Felis catus ACTB (Actin, cytoplasmic 1) [A0ABI7WIJ4]

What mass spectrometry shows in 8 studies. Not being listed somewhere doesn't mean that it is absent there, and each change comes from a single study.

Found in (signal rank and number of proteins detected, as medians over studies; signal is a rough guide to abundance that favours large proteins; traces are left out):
- oocytes; no. 3 of 3200 (1 study)
- renal medulla; no. 3 of 2400 (1 study)
- renal cortex; no. 4 of 2600 (1 study)
- brain; no. 21 of 1300 (1 study)
- blood serum; no. 80 of 860 (2 studies, 62 to 98)
- skeletal muscle; no. 140 of 2100 (1 study)
- heart; no. 79 of 530 (1 study)
- connective tissue; no. 260 of 1800 (1 study)

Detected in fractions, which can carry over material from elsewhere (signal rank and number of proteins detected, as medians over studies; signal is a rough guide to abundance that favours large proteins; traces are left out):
- kidney, amyloid fibril extract; no. 13 of 390 (1 study)